PF3D7_0301600 – Uncharacterized protein, Plasmodium falciparum [C0H468]

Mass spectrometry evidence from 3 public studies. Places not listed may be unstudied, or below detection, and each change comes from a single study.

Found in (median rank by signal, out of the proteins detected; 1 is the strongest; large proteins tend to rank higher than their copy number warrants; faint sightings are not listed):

asexual blood stage (Plasmodium falciparum with Homo sapiens): rank 2200 of 5900 (1 study)
gametocytes: rank 1900 of 4300 (1 study)
cultured cells: rank 2300 of 3800 (2 studies, 1900 to 2800)